## LNPK (Endoplasmic reticulum junction formation protein lunapark) in Equus caballus

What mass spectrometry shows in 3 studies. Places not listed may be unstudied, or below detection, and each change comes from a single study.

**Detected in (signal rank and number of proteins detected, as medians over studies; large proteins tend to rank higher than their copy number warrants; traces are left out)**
* left ventricle — no. 1200 of 4500 (1 study)
* superficial digital flexor tendon — no. 1300 of 4600 (1 study)
* right atrium — no. 1400 of 4800 (1 study)
* right ventricle — no. 1400 of 4600 (1 study)
* left atrium — no. 1400 of 4500 (1 study)
* deep digital flexor tendon — no. 1500 of 3900 (1 study)
* common digital extensor tendon — no. 1900 of 3800 (1 study)
* articular cartilage — no. 2000 of 3000 (1 study)

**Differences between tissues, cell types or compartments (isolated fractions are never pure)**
* superficial digital flexor tendon vs common digital extensor tendon, in Equus caballus: 1.7× higher (n=19)